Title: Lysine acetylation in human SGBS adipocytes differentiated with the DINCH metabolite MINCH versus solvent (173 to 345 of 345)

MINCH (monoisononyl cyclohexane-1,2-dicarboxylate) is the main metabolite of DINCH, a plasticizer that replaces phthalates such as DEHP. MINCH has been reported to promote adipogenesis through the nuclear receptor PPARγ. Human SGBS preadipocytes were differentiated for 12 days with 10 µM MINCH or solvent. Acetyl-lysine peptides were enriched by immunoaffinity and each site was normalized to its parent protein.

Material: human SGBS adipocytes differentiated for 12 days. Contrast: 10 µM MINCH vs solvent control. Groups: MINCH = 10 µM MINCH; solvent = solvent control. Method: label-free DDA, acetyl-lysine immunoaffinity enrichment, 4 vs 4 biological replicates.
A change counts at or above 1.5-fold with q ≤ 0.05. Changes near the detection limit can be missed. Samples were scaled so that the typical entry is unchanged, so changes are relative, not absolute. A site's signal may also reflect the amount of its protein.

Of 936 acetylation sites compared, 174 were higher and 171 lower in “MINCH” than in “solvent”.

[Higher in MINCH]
gene_or_accession,site,description,factor,consistent_replicates
HADHA_K534,K534,"Trifunctional enzyme subunit alpha, mitochondrial",3.2×,4/4
HSPE1_K66,K66,"10 kDa heat shock protein, mitochondrial",3.1×,4/4
PRDX6_K97,K97,Peroxiredoxin-6,3.1×,4/4
FASN_K1827,K1827,Fatty acid synthase,3.1×,4/4
HADHB_K277,K277,"Trifunctional enzyme subunit beta, mitochondrial",3.1×,4/4
HADHA_K383,K383,"Trifunctional enzyme subunit alpha, mitochondrial",3.1×,4/4
XPO1_K514,K514,Exportin-1,3.1×,4/4
ECH1_K250,K250,"Delta(3,5)-Delta(2,4)-dienoyl-CoA isomerase, mitochondrial",3.1×,4/4
HADHA_K531,K531,"Trifunctional enzyme subunit alpha, mitochondrial",3.1×,4/4
GATD3B_K203,K203,"Putative glutamine amidotransferase-like class 1 domain-containing protein 3B, mitochondrial",3.1×,4/4
EEF1G_K434,K434,Elongation factor 1-gamma,3×,4/4
ALDOA_K111,K111,Fructose-bisphosphate aldolase A,3×,4/4
PTGR1_K289,K289,Prostaglandin reductase 1,3×,4/4
PHB2_K200,K200,Prohibitin-2,3×,4/4
CLIC4_K24,K24,Chloride intracellular channel protein 4,3×,4/4
HSPA9_K600,K600,"Stress-70 protein, mitochondrial",2.9×,4/4
HSD17B10_K69,K69,3-hydroxyacyl-CoA dehydrogenase type-2,2.9×,4/4
DLD_K410,K410,"Dihydrolipoyl dehydrogenase, mitochondrial",2.9×,4/4
DLAT_K466,K466,"Dihydrolipoyllysine-residue acetyltransferase component of pyruvate dehydrogenase complex, mitochondrial",2.9×,4/4
CYCS_K74,K74,Cytochrome c,2.9×,4/4
FASN_K1116,K1116,Fatty acid synthase,2.8×,4/4
PDHA1_K321,K321,"Pyruvate dehydrogenase E1 component subunit alpha, somatic form, mitochondrial",2.8×,4/4
S100A4_K57,K57,Protein S100-A4,2.8×,4/4
SHMT2_K409,K409,"Serine hydroxymethyltransferase, mitochondrial",2.8×,4/4
PDHA1_K336,K336,"Pyruvate dehydrogenase E1 component subunit alpha, somatic form, mitochondrial",2.8×,4/4
CS_K375,K375,"Citrate synthase, mitochondrial",2.8×,3/3
HSD17B10_K52,K52,3-hydroxyacyl-CoA dehydrogenase type-2,2.8×,4/4
FASN_K1591,K1591,Fatty acid synthase,2.7×,4/4
ALDH9A1_K30,K30,4-trimethylaminobutyraldehyde dehydrogenase,2.7×,4/4
MDH2_K74,K74,"Malate dehydrogenase, mitochondrial",2.7×,4/4
PEBP1_K179,K179,Phosphatidylethanolamine-binding protein 1,2.7×,4/4
HSPE1_K70,K70,"10 kDa heat shock protein, mitochondrial",2.7×,4/4
ETFB_K116,K116,Electron transfer flavoprotein subunit beta,2.6×,4/4
EIF3F_K238,K238,Eukaryotic translation initiation factor 3 subunit F,2.6×,4/4
EPRS1_K300,K300,Bifunctional glutamate/proline--tRNA ligase,2.6×,4/4
PNPT1_K246,K246,"Polyribonucleotide nucleotidyltransferase 1, mitochondrial",2.6×,4/4
DBI_K72,K72,Acyl-CoA-binding protein,2.5×,4/4
PITRM1_K946,K946,"Presequence protease, mitochondrial",2.5×,4/4
AK3_K171,K171,"GTP:AMP phosphotransferase AK3, mitochondrial",2.5×,4/4
ACAA1_K198,K198,"3-ketoacyl-CoA thiolase, peroxisomal",2.5×,4/4
PNPT1_K250,K250,"Polyribonucleotide nucleotidyltransferase 1, mitochondrial",2.4×,4/4
G6PD_K432,K432,Glucose-6-phosphate 1-dehydrogenase,2.4×,4/4
TUFM_K259,K259,"Elongation factor Tu, mitochondrial",2.4×,4/4
ACLY_K259,K259,ATP-citrate synthase,2.4×,4/4
ECHDC1_K250,K250,Ethylmalonyl-CoA decarboxylase,2.4×,4/4
YWHAB_K51,K51,14-3-3 protein beta/alpha,2.4×,4/4
ACLY_K17,K17,ATP-citrate synthase,2.4×,4/4
FASN_K1225,K1225,Fatty acid synthase,2.3×,4/4
ECHS1_K228,K228,"Enoyl-CoA hydratase, mitochondrial",2.3×,4/4
ASS1_K112,K112,Argininosuccinate synthase,2.3×,4/4
MDH2_K296,K296,"Malate dehydrogenase, mitochondrial",2.3×,4/4
HADHA_K505,K505,"Trifunctional enzyme subunit alpha, mitochondrial",2.3×,4/4
RELA_K122,K122,Transcription factor p65,2.2×,3/3
SCP2_K479,K479,Sterol carrier protein 2,2.2×,4/4
FH_K502,K502,"Fumarate hydratase, mitochondrial",2.2×,4/4
HIBCH_K162,K162,"3-hydroxyisobutyryl-CoA hydrolase, mitochondrial",2.2×,4/4
IDH2_K272,K272,Isocitrate dehydrogenase,2.2×,4/4
ALDH6A1_K55,K55,"Methylmalonate-semialdehyde/malonate-semialdehyde dehydrogenase [acylating], mitochondrial",2.1×,4/4
DBT_K440,K440,"Lipoamide acyltransferase component of branched-chain alpha-keto acid dehydrogenase complex, mitochondrial",2.1×,4/4
MDH2_K335,K335,"Malate dehydrogenase, mitochondrial",2.1×,4/4
ALDOA_K342,K342,Fructose-bisphosphate aldolase A,2.1×,4/4
IDH2_K106,K106,Isocitrate dehydrogenase,2.1×,4/4
FABP4_K121,K121,"Fatty acid-binding protein, adipocyte",2.1×,4/4
TALDO1_K286,K286,Transaldolase,2.1×,4/4
STIP1_K10,K10,Stress-induced-phosphoprotein 1,2×,4/4
MDH2_K314,K314,"Malate dehydrogenase, mitochondrial",2×,4/4
RIDA_K97,K97,2-iminobutanoate/2-iminopropanoate deaminase,1.9×,4/4
ATP5F1B_K133,K133,"ATP synthase subunit beta, mitochondrial",1.9×,4/4
HSPD1_K389,K389,"60 kDa heat shock protein, mitochondrial",1.9×,4/4
ALDH9A1_K303,K303,4-trimethylaminobutyraldehyde dehydrogenase,1.9×,4/4
MDH2_K307,K307,"Malate dehydrogenase, mitochondrial",1.9×,4/4
PRXL2A_K139,K139,Peroxiredoxin-like 2A,1.9×,4/4
RPS26_K66,K66,Small ribosomal subunit protein eS26,1.9×,4/4
RPS26_K70,K70,Small ribosomal subunit protein eS26,1.9×,4/4
MDH2_K279,K279,"Malate dehydrogenase, mitochondrial",1.9×,4/4
ISOC2_K182,K182,Isochorismatase domain-containing protein 2,1.8×,4/4
ALDH1L1_K229,K229,Cytosolic 10-formyltetrahydrofolate dehydrogenase,1.8×,4/4
HSPA9_K135,K135,"Stress-70 protein, mitochondrial",1.8×,4/4
FASN_K236,K236,Fatty acid synthase,1.8×,4/4
DYNLL1_K31,K31,"Dynein light chain 1, cytoplasmic",1.8×,4/4
PRDX6_K125,K125,Peroxiredoxin-6,1.7×,4/4
PRDX6_K122,K122,Peroxiredoxin-6,1.7×,4/4
TPR_K755,K755,Nucleoprotein TPR,1.7×,4/4
ACLY_K554,K554,ATP-citrate synthase,1.7×,4/4
STOML2_K233,K233,"Stomatin-like protein 2, mitochondrial",1.7×,4/4
NLN_K664,K664,"Neurolysin, mitochondrial",1.7×,3/3
FASN_K1995,K1995,Fatty acid synthase,1.7×,4/4
GSTK1_K144,K144,Glutathione S-transferase kappa 1,1.6×,4/4
FASN_K1993,K1993,Fatty acid synthase,1.6×,4/4
CAMK2D_K227,K227,Calcium/calmodulin-dependent protein kinase type II subunit delta,1.5×,4/4

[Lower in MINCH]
id,residue,name,factor,consistent_replicates
LMNA_K597,K597,Prelamin-A/C,3.2×,3/3
ATP5PF_K41,K41,"ATP synthase-coupling factor 6, mitochondrial",3.1×,4/4
H3C1_K10,K10,Histone H3.1,3×,4/4
P4HB_K326,K326,Protein disulfide-isomerase,3×,4/4
RPLP2_K21,K21,Large ribosomal subunit protein P2,3×,4/4
CDK13_K1316,K1316,Cyclin-dependent kinase 13,2.9×,4/4
MYL6_K26,K26,Myosin light polypeptide 6,2.9×,4/4
H3C1_K80,K80,Histone H3.1,2.8×,4/4
GSTO1_K57,K57,Glutathione S-transferase omega-1,2.7×,4/4
GPRIN1_K558,K558,G protein-regulated inducer of neurite outgrowth 1,2.7×,4/4
H2AC25,K96,Histone H2A type 3,2.7×,4/4
GAPDH_K260,K260,Glyceraldehyde-3-phosphate dehydrogenase,2.7×,4/4
GAPDH_K259,K259,Glyceraldehyde-3-phosphate dehydrogenase,2.7×,4/4
FLNA_K626,K626,Filamin-A,2.6×,4/4
H3C1_K24,K24,Histone H3.1,2.6×,4/4
FLNA_K1375,K1375,Filamin-A,2.6×,4/4
H3C1_K15,K15,Histone H3.1,2.6×,4/4
TPI1_K131,K131,Triosephosphate isomerase,2.6×,4/4
SMARCC2_K373,K373,SWI/SNF complex subunit SMARCC2,2.6×,4/4
MT2A_K43,K43,Metallothionein-2,2.5×,4/4
TALDO1_K307,K307,Transaldolase,2.4×,4/4
COX5B_K121,K121,"Cytochrome c oxidase subunit 5B, mitochondrial",2.4×,3/3
ENO1_K343,K343,Alpha-enolase,2.4×,4/4
FLNB_K2342,K2342,Filamin-B,2.4×,4/4
AK2_K181,K181,"Adenylate kinase 2, mitochondrial",2.4×,4/4
TPM3_K119,K119,Tropomyosin alpha-3 chain,2.4×,4/4
TPM4_K190,K190,Tropomyosin alpha-4 chain,2.4×,4/4
ATP5PD_K117,K117,"ATP synthase subunit d, mitochondrial",2.3×,3/3
NCL_K646,K646,Nucleolin,2.2×,4/4
GAPDH_K55,K55,Glyceraldehyde-3-phosphate dehydrogenase,2.2×,4/4
VCL_K802,K802,Vinculin,2.2×,4/4
RAD23B_K151,K151,UV excision repair protein RAD23 homolog B,2.2×,4/4
ANXA1_K262,K262,Annexin A1,2.1×,4/4
RAD23B_K147,K147,UV excision repair protein RAD23 homolog B,2.1×,4/4
LMNA_K450,K450,Prelamin-A/C,2×,4/4
KRT18_K317,K317,"Keratin, type I cytoskeletal 18",2×,3/3
PSAT1_K318,K318,Phosphoserine aminotransferase,2×,4/4
MYH9_K613,K613,Myosin-9,1.9×,4/4
EZR_K254,K254,Ezrin,1.9×,4/4
MYG1_K267,K267,MYG1 exonuclease,1.9×,4/4
FABP4_K113,K113,"Fatty acid-binding protein, adipocyte",1.9×,4/4
ACTB_K284,K284,"Actin, cytoplasmic 1",1.9×,4/4
CCT6A_K377,K377,T-complex protein 1 subunit zeta,1.9×,4/4
TPM4_K181,K181,Tropomyosin alpha-4 chain,1.9×,4/4
LMNA_K117,K117,Prelamin-A/C,1.9×,4/4
KRT7_K286,K286,"Keratin, type II cytoskeletal 7",1.8×,4/4
RPS25_K52,K52,Small ribosomal subunit protein eS25,1.8×,4/4
MCTS1_K51,K51,Malignant T-cell-amplified sequence 1,1.8×,4/4
MYH9_K139,K139,Myosin-9,1.8×,4/4
ALDH1L2_K70,K70,Mitochondrial 10-formyltetrahydrofolate dehydrogenase,1.8×,4/4
TAGLN_K20,K20,Transgelin,1.8×,4/4
ANXA11_K252,K252,Annexin A11,1.7×,4/4
EEF1A1_K180,K180,Elongation factor 1-alpha 1,1.7×,4/4
EEF1A1_K179,K179,Elongation factor 1-alpha 1,1.7×,4/4
VIM_K235,K235,Vimentin,1.7×,4/4
THOP1_K257,K257,Thimet oligopeptidase,1.7×,4/4
TPM4_K177,K177,Tropomyosin alpha-4 chain,1.7×,4/4
CSRP1_K168,K168,Cysteine and glycine-rich protein 1,1.7×,4/4
PABPC1_K108,K108,Polyadenylate-binding protein 1,1.7×,4/4
GSN_K728,K728,Gelsolin,1.7×,4/4
MYH9_K1492,K1492,Myosin-9,1.7×,4/4
ATP5F1B_K259,K259,"ATP synthase subunit beta, mitochondrial",1.7×,4/4
VIM_K188,K188,Vimentin,1.7×,4/4
EEF1A1_K146,K146,Elongation factor 1-alpha 1,1.7×,4/4
KRT18_K131,K131,"Keratin, type I cytoskeletal 18",1.7×,4/4
PCBP3_K63,K63,Poly(rC)-binding protein 3,1.7×,4/4
VIM_K282,K282,Vimentin,1.7×,4/4
ANXA1_K257,K257,Annexin A1,1.7×,4/4
TPM4_K184,K184,Tropomyosin alpha-4 chain,1.7×,4/4
CCT5_K176,K176,T-complex protein 1 subunit epsilon,1.6×,4/4
ATIC_K331,K331,Bifunctional purine biosynthesis protein ATIC,1.6×,4/4
SOD2_K130,K130,Superoxide dismutase,1.6×,4/4
TUFM_K241,K241,"Elongation factor Tu, mitochondrial",1.6×,4/4
CBR1_K198,K198,Carbonyl reductase,1.6×,4/4
VIM_K104,K104,Vimentin,1.6×,4/4
VIM_K373,K373,Vimentin,1.6×,4/4
PFN1_K108,K108,Profilin-1,1.5×,4/4
PFKP_K480,K480,"ATP-dependent 6-phosphofructokinase, platelet type",1.5×,4/4
MYH9_K1555,K1555,Myosin-9,1.5×,4/4
ANXA11_K255,K255,Annexin A11,1.5×,4/4
MYH9_K74,K74,Myosin-9,1.5×,4/4
CCT5_K170,K170,T-complex protein 1 subunit epsilon,1.5×,4/4
ACTB_K191,K191,"Actin, cytoplasmic 1",1.5×,4/4